# Protein abundance in human K562 leukemia cells with the SNORD98 snoRNA gene inactivated, untreated (rows 1–228 of 4105)

K562 cells come from a patient with chronic myeloid leukemia. They carry erythroid features and can be induced to differentiate along other blood lineages. In this line the gene for the snoRNA SNORD98 was inactivated, and the cells served as a control line in a study of SNORD91A. The cells here were not treated with any differentiating agent.

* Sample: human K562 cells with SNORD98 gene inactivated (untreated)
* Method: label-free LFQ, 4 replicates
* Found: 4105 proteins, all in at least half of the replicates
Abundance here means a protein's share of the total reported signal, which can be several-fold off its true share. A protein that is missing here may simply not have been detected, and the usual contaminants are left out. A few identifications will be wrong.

symbol	protein_id	protein_name	share (%)
ACTB	P60709	Actin, cytoplasmic 1	2.1
H2BC9/H2BC18	Q93079	Histone H2B type 1-H	1.9
H2AC20/H2AC18	Q16777	Histone H2A type 2-C	1.9
EEF1A1/EEF1A1P5	P68104	Elongation factor 1-alpha 1	1.7
HSP90AB1	P08238	Heat shock protein HSP 90-beta	1.4
TUBA1B	P68363	Tubulin alpha-1B chain	1.2
H3C15	Q71DI3	Histone H3.2	1.1
GAPDH	P04406	Glyceraldehyde-3-phosphate dehydrogenase	1
ENO1	P06733	Alpha-enolase	0.97
CSE1L	P55060	Exportin-2	0.83
TUBB	P07437	Tubulin beta chain	0.8
TUBB4B	P68371	Tubulin beta-4B chain	0.79
PRDX1	Q06830	Peroxiredoxin-1	0.75
RPS27A/UBA52	P62979	Ubiquitin-ribosomal protein eS31 fusion protein	0.71
H4C1	P62805	Histone H4	0.71
PPIA	P62937	Peptidyl-prolyl cis-trans isomerase A	0.7
HSPA8	P11142	Heat shock cognate 71 kDa protein	0.68
HNRNPA2B1	P22626	Heterogeneous nuclear ribonucleoproteins A2/B1	0.65
HSPA6	P17066	Heat shock 70 kDa protein 6	0.63
H1-4	P10412	Histone H1.4	0.58
PFN1	P07737	Profilin-1	0.57
GSTP1	P09211	Glutathione S-transferase P	0.54
CLIC1	O00299	Chloride intracellular channel protein 1	0.54
ALDOA	P04075	Fructose-bisphosphate aldolase A	0.51
MDH2	P40926	Malate dehydrogenase, mitochondrial	0.5
HNRNPK	P61978	Heterogeneous nuclear ribonucleoprotein K	0.45
NME2	P22392	Nucleoside diphosphate kinase B	0.41
HNRNPA1	P09651	Heterogeneous nuclear ribonucleoprotein A1	0.4
LDHA	P00338	L-lactate dehydrogenase A chain	0.38
HNRNPU	Q00839	Heterogeneous nuclear ribonucleoprotein U	0.38
RAN	P62826	GTP-binding nuclear protein Ran	0.37
H2BC17	P23527	Histone H2B type 1-O	0.36
HNRNPD	Q14103	Heterogeneous nuclear ribonucleoprotein D0	0.36
LDHB	P07195	L-lactate dehydrogenase B chain	0.36
NPM1	P06748	Nucleophosmin	0.35
HSP90AA1	P07900	Heat shock protein HSP 90-alpha	0.35
HNRNPC	B4DY08	Heterogeneous nuclear ribonucleoprotein C	0.33
HSPD1	P10809	60 kDa heat shock protein, mitochondrial	0.33
EEF2	P13639	Elongation factor 2	0.32
PGK1	P00558	Phosphoglycerate kinase 1	0.31
TPI1	P60174	Triosephosphate isomerase	0.3
VDAC2	P45880	Non-selective voltage-gated ion channel VDAC2	0.3
PSMD11	O00231	26S proteasome non-ATPase regulatory subunit 11	0.29
HSPA1B/HSPA1A	P0DMV9	Heat shock 70 kDa protein 1B	0.27
RPL18	Q07020	Large ribosomal subunit protein eL18	0.27
SLC25A5	P05141	ADP/ATP translocase 2	0.27
RPL22	P35268	Large ribosomal subunit protein eL22	0.26
CFL1	P23528	Cofilin-1	0.25
RPLP0/RPLP0P6	P05388	Large ribosomal subunit protein uL10	0.24
CCT4	P50991	T-complex protein 1 subunit delta	0.24
SET	Q01105	Protein SET	0.23
RPSA/RPSA2	P08865	Small ribosomal subunit protein uS2	0.23
EIF4A1	P60842	Eukaryotic initiation factor 4A-I	0.23
RPL7	P18124	Large ribosomal subunit protein uL30	0.23
RPS6	P62753	Small ribosomal subunit protein eS6	0.22
SOD1	P00441	Superoxide dismutase [Cu-Zn]	0.22
FLOT1	O75955	Flotillin-1	0.21
RPS8	P62241	Small ribosomal subunit protein eS8	0.21
RPL4	P36578	Large ribosomal subunit protein uL4	0.21
EEF1G	P26641	Elongation factor 1-gamma	0.21
HSPA9	P38646	Stress-70 protein, mitochondrial	0.21
HNRNPH1	P31943	Heterogeneous nuclear ribonucleoprotein H	0.2
ATP5F1A	P25705	ATP synthase F(1) complex subunit alpha, mitochondrial	0.19
RPL11	P62913	Large ribosomal subunit protein uL5	0.19
VDAC1	P21796	Non-selective voltage-gated ion channel VDAC1	0.19
H1-2	P16403	Histone H1.2	0.19
RPL24	P83731	Large ribosomal subunit protein eL24	0.19
CCT8	P50990	T-complex protein 1 subunit theta	0.19
HSPE1	P61604	10 kDa heat shock protein, mitochondrial	0.19
HNRNPA0	Q13151	Heterogeneous nuclear ribonucleoprotein A0	0.19
HNRNPAB	Q99729	Heterogeneous nuclear ribonucleoprotein A/B	0.18
PKM	P14618	Pyruvate kinase PKM	0.18
SLC25A3	Q00325	Solute carrier family 25 member 3	0.18
RPL27A	P46776	Large ribosomal subunit protein uL15	0.18
SFPQ	P23246	Splicing factor, proline- and glutamine-rich	0.18
TRIM4	Q9C037	E3 ubiquitin-protein ligase TRIM4	0.18
RPL6	Q02878	Large ribosomal subunit protein eL6	0.18
FASN	P49327	Fatty acid synthase	0.17
RPS20	P60866	Small ribosomal subunit protein uS10	0.17
PTBP1	P26599	Polypyrimidine tract-binding protein 1	0.17
RPS2	P15880	Small ribosomal subunit protein uS5	0.17
NCL	P19338	Nucleolin	0.17
RPL12	P30050	Large ribosomal subunit protein uL11	0.17
RPL5	P46777	Large ribosomal subunit protein uL18	0.17
VIM	P08670	Vimentin	0.17
EIF5A/EIF5AL1	P63241	Eukaryotic translation initiation factor 5A-1	0.17
FSCN1	Q16658	Fascin	0.17
ATP5F1B	P06576	ATP synthase F(1) complex subunit beta, mitochondrial	0.17
YWHAZ	P63104	14-3-3 protein zeta/delta	0.16
HSPA5	P11021	Endoplasmic reticulum chaperone BiP	0.16
RPS23	P62266	Small ribosomal subunit protein uS12	0.16
HSPB1	P04792	Heat shock protein beta-1	0.16
RPL29	P47914	Large ribosomal subunit protein eL29	0.16
HNRNPM	P52272	Heterogeneous nuclear ribonucleoprotein M	0.16
RACK1	P63244	Small ribosomal subunit protein RACK1	0.16
H3-7	Q5TEC6	Histone H3-7	0.16
BLVRB	P30043	Flavin reductase (NADPH)	0.16
PCBP1	Q15365	Poly(rC)-binding protein 1	0.16
RPL23	P62829	Large ribosomal subunit protein uL14	0.16
NAP1L1	P55209	Nucleosome assembly protein 1-like 1	0.15
SNRPD1	P62314	Small nuclear ribonucleoprotein Sm D1	0.15
RPS3	P23396	Small ribosomal subunit protein uS3	0.15
RPL14	P50914	Large ribosomal subunit protein eL14	0.15
RPL8	P62917	Large ribosomal subunit protein uL2	0.15
PCBP2	Q15366	Poly(rC)-binding protein 2	0.15
SRSF3	P84103	Serine/arginine-rich splicing factor 3	0.15
TUFM	P49411	Elongation factor Tu, mitochondrial	0.15
WARS1	P23381	Tryptophan--tRNA ligase, cytoplasmic	0.15
RPL3	P39023	Large ribosomal subunit protein uL3	0.14
RPL31	P62899	Large ribosomal subunit protein eL31	0.14
PA2G4	Q9UQ80	Proliferation-associated protein 2G4	0.14
TXN	P10599	Thioredoxin	0.14
RPS4X	P62701	Small ribosomal subunit protein eS4, X isoform	0.14
RPS13	P62277	Small ribosomal subunit protein uS15	0.14
HSP90B1	P14625	Endoplasmin	0.14
RPL15	P61313	Large ribosomal subunit protein eL15	0.14
SYNCRIP	O60506	Heterogeneous nuclear ribonucleoprotein Q	0.14
XRCC5	P13010	X-ray repair cross-complementing protein 5	0.14
CCT7	Q99832	T-complex protein 1 subunit eta	0.14
RPL7A	P62424	Large ribosomal subunit protein eL8	0.14
RAB6A	P20340	Ras-related protein Rab-6A	0.14
GPI	P06744	Glucose-6-phosphate isomerase	0.14
PRDX6	P30041	Peroxiredoxin-6	0.13
PEBP1	P30086	Phosphatidylethanolamine-binding protein 1	0.13
RPS9	P46781	Small ribosomal subunit protein uS4	0.13
RBMX	P38159	RNA-binding motif protein, X chromosome	0.13
RPS14	P62263	Small ribosomal subunit protein uS11	0.13
DDX5	P17844	Probable ATP-dependent RNA helicase DDX5	0.13
KRT8	P05787	Keratin, type II cytoskeletal 8	0.13
HNRNPA3	P51991	Heterogeneous nuclear ribonucleoprotein A3	0.13
MSN	P26038	Moesin	0.13
PGD	P52209	6-phosphogluconate dehydrogenase, decarboxylating	0.13
RANBP1	P43487	Ran-specific GTPase-activating protein	0.12
EEF1B2	P24534	Elongation factor 1-beta	0.12
DDX21	Q9NR30	Nucleolar RNA helicase 2	0.12
CCT2	P78371	T-complex protein 1 subunit beta	0.12
HMGB1	P09429	High mobility group protein B1	0.12
PRDX2	P32119	Peroxiredoxin-2	0.12
GART	P22102	Trifunctional purine biosynthetic protein adenosine-3	0.12
ANXA1	P04083	Annexin A1	0.12
CCT3	P49368	T-complex protein 1 subunit gamma	0.12
TKT	P29401	Transketolase	0.12
GDI2	P50395	Rab GDP dissociation inhibitor beta	0.12
PDIA3	P30101	Protein disulfide-isomerase A3	0.12
RPL27	P61353	Large ribosomal subunit protein eL27	0.12
RPL19	P84098	Large ribosomal subunit protein eL19	0.12
SUMO2	P61956	Small ubiquitin-related modifier 2	0.12
PARK7	Q99497	Parkinson disease protein 7	0.12
AHCY	P23526	Adenosylhomocysteinase	0.12
SRSF2	Q01130	Serine/arginine-rich splicing factor 2	0.12
CCT6A	P40227	T-complex protein 1 subunit zeta	0.12
NME1	P15531	Nucleoside diphosphate kinase A	0.12
DDX39B	Q13838	Spliceosome RNA helicase DDX39B	0.12
AASDHPPT	Q9NRN7	L-aminoadipate-semialdehyde dehydrogenase-phosphopantetheinyl transferase	0.12
PPIB	P23284	Peptidyl-prolyl cis-trans isomerase B	0.11
PAICS	P22234	Bifunctional phosphoribosylaminoimidazole carboxylase/phosphoribosylaminoimidazole succinocarboxamide synthetase	0.11
RPS16	P62249	Small ribosomal subunit protein uS9	0.11
TCP1	P17987	T-complex protein 1 subunit alpha	0.11
SUB1	P53999	Activated RNA polymerase II transcriptional coactivator p15	0.11
CALR	P27797	Calreticulin	0.11
RPL21	P46778	Large ribosomal subunit protein eL21	0.11
H1-5	P16401	Histone H1.5	0.11
RPL13	P26373	Large ribosomal subunit protein eL13	0.11
CKB	P12277	Creatine kinase B-type	0.11
PPA1	Q15181	Inorganic pyrophosphatase	0.11
RPS7	P62081	Small ribosomal subunit protein eS7	0.11
KPNB1	Q14974	Importin subunit beta-1	0.11
RPL18A	Q02543	Large ribosomal subunit protein eL20	0.11
RPL13A	P40429	Large ribosomal subunit protein uL13	0.11
RPL23A	P62750	Large ribosomal subunit protein uL23	0.11
RPL9	P32969	Large ribosomal subunit protein uL6	0.11
TUBB8/TUBB8B	Q3ZCM7	Tubulin beta-8 chain	0.11
SERBP1	Q8NC51	SERPINE1 mRNA-binding protein 1	0.1
RPS18	P62269	Small ribosomal subunit protein uS13	0.1
CANX	P27824	Calnexin	0.1
CLTC	Q00610	Clathrin heavy chain 1	0.1
TALDO1	P37837	Transaldolase	0.1
NACA	E9PAV3	Nascent polypeptide-associated complex subunit alpha, muscle-specific form	0.1
RPS15A	P62244	Small ribosomal subunit protein uS8	0.1
RPS11	P62280	Small ribosomal subunit protein uS17	0.1
NASP	P49321	Nuclear autoantigenic sperm protein	0.1
CAP1	Q01518	Adenylyl cyclase-associated protein 1	0.1
FUS	P35637	RNA-binding protein FUS	0.1
RPS3A	P61247	Small ribosomal subunit protein eS1	0.099
DHX9	Q08211	ATP-dependent RNA helicase A	0.098
CACYBP	Q9HB71	Calcyclin-binding protein	0.098
RPS12	P25398	Small ribosomal subunit protein eS12	0.097
RPS25	P62851	Small ribosomal subunit protein eS25	0.097
H2AZ2/H2AZ1	Q71UI9	Histone H2A.V	0.096
C1QBP	Q07021	Complement component 1 Q subcomponent-binding protein, mitochondrial	0.096
RPL39P5/RPL39	Q59GN2	Putative ribosomal protein eL39-like 5	0.096
MDH1	P40925	Malate dehydrogenase, cytoplasmic	0.096
HNRNPL	P14866	Heterogeneous nuclear ribonucleoprotein L	0.095
TMEM14C	Q9P0S9	Transmembrane protein 14C	0.095
ACTG1	P63261	Actin, cytoplasmic 2	0.094
U2AF1/U2AF1L4	Q01081	Splicing factor U2AF 35 kDa subunit	0.094
YBX1	P67809	Y-box-binding protein 1	0.094
RAB1A	P62820	Ras-related protein Rab-1A	0.093
PSMA5	P28066	Proteasome subunit alpha type-5	0.093
ASNS	P08243	Asparagine synthetase [glutamine-hydrolyzing]	0.092
HNRNPF	P52597	Heterogeneous nuclear ribonucleoprotein F	0.092
HNRNPR	O43390	Heterogeneous nuclear ribonucleoprotein R	0.091
PGAM1	P18669	Phosphoglycerate mutase 1	0.091
FH	P07954	Fumarate hydratase, mitochondrial	0.091
KRT18	P05783	Keratin, type I cytoskeletal 18	0.09
SNRPD3	P62318	Small nuclear ribonucleoprotein Sm D3	0.09
PSMA6	P60900	Proteasome subunit alpha type-6	0.09
RPLP1	P05386	Large ribosomal subunit protein P1	0.09
WDHD1	O75717	WD repeat and HMG-box DNA-binding protein 1	0.09
SRSF6	Q13247	Serine/arginine-rich splicing factor 6	0.088
RPS28	P62857	Small ribosomal subunit protein eS28	0.088
RPS27	P42677	Small ribosomal subunit protein eS27	0.088
ACLY	P53396	ATP-citrate synthase	0.088
UBE2L3	P68036	Ubiquitin-conjugating enzyme E2 L3	0.088
RPL28	P46779	Large ribosomal subunit protein eL28	0.086
ANP32B	Q92688	Acidic leucine-rich nuclear phosphoprotein 32 family member B	0.086
LMNB1	P20700	Lamin-B1	0.086
SSBP1	Q04837	Single-stranded DNA-binding protein, mitochondrial	0.084
PHB2	Q99623	Prohibitin-2	0.084
FAU	P62861	Ubiquitin-like FUBI-ribosomal protein eS30 fusion protein	0.084
PABPC1	P11940	Polyadenylate-binding protein 1	0.084
MATR3	P43243	Matrin-3	0.083
RPS24	P62847	Small ribosomal subunit protein eS24	0.083
STIP1	P31948	Stress-induced-phosphoprotein 1	0.083
TUBA1C	Q9BQE3	Tubulin alpha-1C chain	0.083
CCT5	P48643	T-complex protein 1 subunit epsilon	0.083
PTGES3	Q15185	Prostaglandin E synthase 3	0.082
EIF2S3/EIF2S3B	P41091	Eukaryotic translation initiation factor 2 subunit 3	0.081

Abundant cytoskeletal proteins, core and linker histones, chaperones (HSP90, HSC70) and glycolytic enzymes head the list, as expected for a fast-growing suspension cell line.